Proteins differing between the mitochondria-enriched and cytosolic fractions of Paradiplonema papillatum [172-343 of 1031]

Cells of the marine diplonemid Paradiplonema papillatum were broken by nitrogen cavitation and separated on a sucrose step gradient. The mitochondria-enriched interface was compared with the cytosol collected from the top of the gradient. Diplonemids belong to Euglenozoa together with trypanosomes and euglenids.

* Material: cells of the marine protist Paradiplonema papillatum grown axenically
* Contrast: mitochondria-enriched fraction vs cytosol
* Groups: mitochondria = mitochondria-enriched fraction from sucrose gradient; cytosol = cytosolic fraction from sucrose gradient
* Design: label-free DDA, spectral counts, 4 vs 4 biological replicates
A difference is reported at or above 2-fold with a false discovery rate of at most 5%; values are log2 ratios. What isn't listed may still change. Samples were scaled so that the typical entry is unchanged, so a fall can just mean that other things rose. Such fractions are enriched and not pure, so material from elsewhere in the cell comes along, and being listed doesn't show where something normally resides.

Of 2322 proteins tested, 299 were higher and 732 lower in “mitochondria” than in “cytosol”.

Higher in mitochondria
gene or accession	protein name	log2 ratio
DIPPA_02588.mRNA.1	Inorganic pyrophosphatase	+3.2
DIPPA_18486.mRNA.1	hypothetical protein	+3.2
DIPPA_28608.mRNA.1	glycosomal membrane protein putative	+3.2
DIPPA_12075.mRNA.1	hypothetical protein	+3.2
DIPPA_10890.mRNA.1	Hydroxylamine reductase	+3.2
DIPPA_10718.mRNA.1		+3.2
DIPPA_24731.mRNA.1	hypothetical protein DQ04_01271170	+3.2
DIPPA_10720.mRNA.1		+3.2
DIPPA_05209.mRNA.1	calmodulin-like protein containing EF hand domain	+3.2
DIPPA_26474.mRNA.1	Calcium-binding protein CML19	+3.1
DIPPA_02697.mRNA.1		+3.1
DIPPA_18946.mRNA.1	hypothetical protein	+3.1
DIPPA_00960.mRNA.1	conserved hypothetical protein	+3.1
DIPPA_29380.mRNA.1	Flagellar Member 1	+3.0
DIPPA_16160.mRNA.1	Venom serine carboxypeptidase	+3.0
DIPPA_02144.mRNA.1	Protein disulfide-isomerase	+3.0
DIPPA_27862.mRNA.1		+3.0
DIPPA_21804.mRNA.1	Periplasmic beta-glucosidase	+3.0
DIPPA_31508.mRNA.1	hypothetical protein	+3.0
DIPPA_04008.mRNA.1	hypothetical protein	+2.9
DIPPA_20528.mRNA.1		+2.9
DIPPA_16075.mRNA.1	Caltractin	+2.9
DIPPA_06559.mRNA.1	hypothetical protein	+2.9
DIPPA_70163.mRNA.1	hypothetical protein	+2.9
DIPPA_04960.mRNA.1	Probable cysteine desulfurase mitochondrial	+2.9
DIPPA_00528.mRNA.1	Flagellar calcium-binding protein	+2.9
DIPPA_01534.mRNA.1	Ribokinase	+2.9
DIPPA_13281.mRNA.1	Dolichyl-diphosphooligosaccharide--protein glycosyltransferase subunit 2	+2.9
DIPPA_29265.mRNA.1	Fatty acid transporter protein	+2.9
DIPPA_28059.mRNA.1	V-type proton ATPase subunit a2	+2.9
DIPPA_15765.mRNA.1		+2.8
DIPPA_09499.mRNA.1	hypothetical protein DQ04_02681100	+2.8
DIPPA_12490.mRNA.1		+2.8
DIPPA_03518.mRNA.1		+2.8
DIPPA_22291.mRNA.1		+2.8
DIPPA_17049.mRNA.1		+2.8
DIPPA_08223.mRNA.1	hypothetical protein	+2.8
DIPPA_14817.mRNA.1	S-methyl-5'-thioadenosine phosphorylase	+2.8
DIPPA_33223.mRNA.1	hypothetical protein conserved	+2.7
DIPPA_19333.mRNA.1	Long-chain-fatty-acid--CoA ligase	+2.7
DIPPA_00913.mRNA.1	Ribose-phosphate pyrophosphokinase 4	+2.7
DIPPA_70045.mRNA.1	delta 1-pyrroline-5-carboxylate synthase	+2.7
DIPPA_12745.mRNA.1	3-isopropylmalate dehydratase	+2.7

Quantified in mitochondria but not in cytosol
id	protein	replicates detected
DIPPA_25589.mRNA.1	Calcium-transporting ATPase sarcoplasmic/endoplasmic reticulum type	3/4
DIPPA_19335.mRNA.1	hypothetical protein	4/4
DIPPA_23163.mRNA.1		4/4
DIPPA_03734.mRNA.1	calmodulin-like protein containing EF hand domain	4/4
DIPPA_15816.mRNA.1	Cytochrome c1 heme protein	4/4
DIPPA_05562.mRNA.1	DNA topoisomerase 1	4/4
DIPPA_30504.mRNA.1	hypothetical protein	4/4
DIPPA_15533.mRNA.1	Congested-like trachea protein	4/4
DIPPA_33467.mRNA.1	hypothetical protein conserved	4/4
DIPPA_02050.mRNA.1	calmodulin-like protein containing EF hand domain	4/4
DIPPA_22360.mRNA.1	hypothetical protein	4/4
DIPPA_16342.mRNA.1		4/4
DIPPA_22929.mRNA.1	Branched-chain-amino-acid aminotransferase	4/4
DIPPA_06136.mRNA.1	hypothetical protein DQ04_07291000	4/4
DIPPA_35656.mRNA.1	hypothetical protein	4/4
DIPPA_01433.mRNA.1		4/4
DIPPA_23975.mRNA.1	Protein disulfide-isomerase like 2-1	4/4
DIPPA_18782.mRNA.1	hypothetical protein	4/4
DIPPA_28424.mRNA.1	Heparanase-like protein 3	4/4
DIPPA_13136.mRNA.1	putative structural maintenance of chromosome (SMC) family protein	4/4
DIPPA_27906.mRNA.1	Putative pterin-4-alpha-carbinolamine dehydratase	4/4
DIPPA_34031.mRNA.1	Molybdenum cofactor biosynthesis protein 1	4/4
DIPPA_03325.mRNA.1		4/4
DIPPA_20250.mRNA.1	hypothetical protein	4/4
DIPPA_22214.mRNA.1	DNA polymerase I PolI-dipl (PolIBCD )	4/4
DIPPA_35005.mRNA.1	Acetolactate synthase, mitochondrial	4/4
DIPPA_01093.mRNA.1	cAMP-dependent protein kinase regulatory subunit	4/4
DIPPA_31010.mRNA.1		4/4
DIPPA_35274.mRNA.1	calmodulin-like protein containing EF hand domain	4/4
DIPPA_34167.mRNA.1	calmodulin-like protein containing EF hand domain	4/4
DIPPA_25886.mRNA.1	hypothetical protein conserved	4/4
DIPPA_12542.mRNA.1	Carnitine O-acetyltransferase mitochondrial	4/4
DIPPA_12992.mRNA.1	Peptidyl-prolyl cis-trans isomerase B	4/4
DIPPA_01289.mRNA.1	LETM1 and EF-hand domain-containing protein anon-60Da mitochondrial	4/4
DIPPA_19689.mRNA.1	hypothetical protein	4/4
DIPPA_02911.mRNA.1	conserved hypothetical protein	4/4
DIPPA_05916.mRNA.1	hypothetical protein	4/4
DIPPA_03651.mRNA.1	hypothetical protein	4/4
DIPPA_08195.mRNA.1	2-oxoisovalerate dehydrogenase subunit beta	4/4
DIPPA_23340.mRNA.1	hypothetical protein	4/4
DIPPA_12545.mRNA.1	Gim5A protein	4/4
DIPPA_11886.mRNA.1	Neutral alpha-glucosidase AB	4/4
DIPPA_17271.mRNA.1	Dolichyl-diphosphooligosaccharide--protein glycosyltransferase subunit STT3	4/4

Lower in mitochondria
gene or accession	name	log2 ratio
DIPPA_34398.mRNA.1	nuclear segregation protein putative	-4.8
DIPPA_30382.mRNA.1		-4.8
DIPPA_27155.mRNA.1	Polyadenylate-binding protein cytoplasmic and nuclear	-4.8
DIPPA_28182.mRNA.1	La protein homolog	-4.7
DIPPA_22663.mRNA.1	ATP-dependent RNA helicase uap56	-4.6
DIPPA_24574.mRNA.1		-4.6
DIPPA_10221.mRNA.1	hypothetical protein	-4.6
DIPPA_20787.mRNA.1		-4.6
DIPPA_03543.mRNA.1	mRNA export factor elf1	-4.6
DIPPA_32745.mRNA.1	Aspartyl aminopeptidase 4	-4.6
DIPPA_24838.mRNA.1	40S ribosomal protein S5	-4.5
DIPPA_34509.mRNA.1		-4.5
DIPPA_02990.mRNA.1	Thioredoxin H-type	-4.5
DIPPA_12843.mRNA.1	RNA-binding protein BRN1	-4.5
DIPPA_17499.mRNA.1	3-oxoacyl-[acyl-carrier-protein] reductase FabG	-4.4
DIPPA_32788.mRNA.1	Superoxide dismutase	-4.4
DIPPA_21784.mRNA.1		-4.4
DIPPA_09940.mRNA.1		-4.4
DIPPA_28415.mRNA.1	Protein psi1	-4.4
DIPPA_04824.mRNA.1		-4.4
DIPPA_27834.mRNA.1		-4.3
DIPPA_33414.mRNA.1	ATP-dependent RNA helicase DBP2	-4.3
DIPPA_07808.mRNA.1	40S ribosomal protein SA	-4.3
DIPPA_34022.mRNA.1	hypothetical protein Tco025E_05491	-4.3
DIPPA_06236.mRNA.1	Protein SCP160	-4.2
DIPPA_11424.mRNA.1	Cystatin-A2	-4.2
DIPPA_15219.mRNA.1		-4.2
DIPPA_10826.mRNA.1	40S ribosomal protein S2-2	-4.2
DIPPA_24260.mRNA.1	Sex-lethal homolog	-4.2
DIPPA_28807.mRNA.1	hypothetical protein	-4.1
DIPPA_12519.mRNA.1	40S ribosomal protein S6	-4.1
DIPPA_02869.mRNA.1	Ribonucleoside-diphosphate reductase large subunit	-4.1
DIPPA_07851.mRNA.1		-4.1
DIPPA_35657.mRNA.1	ATP-dependent RNA helicase FAL1	-4.1
DIPPA_11530.mRNA.1	60S ribosomal protein L8-1	-4.0
DIPPA_04069.mRNA.1		-4.0
DIPPA_06227.mRNA.1		-4.0
DIPPA_11499.mRNA.1	Phospho-2-dehydro-3-deoxyheptonate aldolase Phe-sensitive	-4.0
DIPPA_07823.mRNA.1	60S ribosomal protein L17	-3.9
DIPPA_00204.mRNA.1		-3.9
DIPPA_08781.mRNA.1	Kinesin heavy chain	-3.8
DIPPA_15650.mRNA.1		-3.8
DIPPA_02567.mRNA.1	60S ribosomal protein L26-2	-3.8

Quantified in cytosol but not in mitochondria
id	protein	replicates detected
DIPPA_31884.mRNA.1	Probable eukaryotic initiation factor 4A	4/4
DIPPA_25913.mRNA.1	Uncharacterized protein L780	4/4
DIPPA_09508.mRNA.1	Polyadenylate-binding protein cytoplasmic and nuclear	4/4
DIPPA_15475.mRNA.1	Phosphoenolpyruvate carboxykinase	4/4
DIPPA_20584.mRNA.1		4/4
DIPPA_20803.mRNA.1	hypothetical protein	4/4
DIPPA_31238.mRNA.1	Eukaryotic translation initiation factor 3 subunit L	4/4
DIPPA_01494.mRNA.1	hypothetical protein	4/4
DIPPA_34053.mRNA.1	Acetyl-CoA carboxylase	4/4
DIPPA_30013.mRNA.1	40S ribosomal protein S23	4/4
DIPPA_02090.mRNA.1	Peptidyl-prolyl cis-trans isomerase B	4/4
DIPPA_25791.mRNA.1	Putative dTDP-D-glucose 4 6-dehydratase	4/4
DIPPA_16694.mRNA.1	Probable UDP-galactopyranose mutase	4/4
DIPPA_19654.mRNA.1	40S ribosomal protein S4	4/4
DIPPA_24665.mRNA.1	Eukaryotic translation initiation factor 3 subunit B	4/4
DIPPA_11797.mRNA.1	Glutathione S-transferase 4	4/4
DIPPA_00466.mRNA.1	Asparagine--tRNA ligase cytoplasmic	4/4
DIPPA_12590.mRNA.1	Arginine--tRNA ligase	4/4
DIPPA_00959.mRNA.1	tRNA-aminoacylation cofactor ARC1	4/4
DIPPA_28285.mRNA.1	Proteasome subunit alpha type-5	4/4
DIPPA_30862.mRNA.1	40S ribosomal protein S4	4/4
DIPPA_00207.mRNA.1		4/4
DIPPA_31791.mRNA.1	ADP-ribosylation factor-like protein 3	4/4
DIPPA_03831.mRNA.1		4/4
DIPPA_32106.mRNA.1		4/4
DIPPA_21916.mRNA.1	Obg-like ATPase 1	4/4
DIPPA_08536.mRNA.1		4/4
DIPPA_12133.mRNA.1	Probable nucleoredoxin 3	4/4
DIPPA_10854.mRNA.1		4/4
DIPPA_08083.mRNA.1		4/4
DIPPA_20303.mRNA.1	Putative serine/threonine-protein kinase A	4/4
DIPPA_02040.mRNA.1	hypothetical protein TraAM80_06864	4/4
DIPPA_28917.mRNA.1	Argininosuccinate synthase	4/4
DIPPA_28502.mRNA.1	Methionyl-tRNA formyltransferase	4/4
DIPPA_51020.mRNA.1		4/4
DIPPA_21666.mRNA.1		4/4
DIPPA_18714.mRNA.1		4/4
DIPPA_30675.mRNA.1		4/4
DIPPA_02835.mRNA.1	Eukaryotic translation initiation factor 3 subunit A	4/4
DIPPA_24847.mRNA.1	Triosephosphate isomerase	4/4
DIPPA_30670.mRNA.1		4/4
DIPPA_23705.mRNA.1	hypothetical protein	4/4
DIPPA_26237.mRNA.1	Nuclear transport factor 2	4/4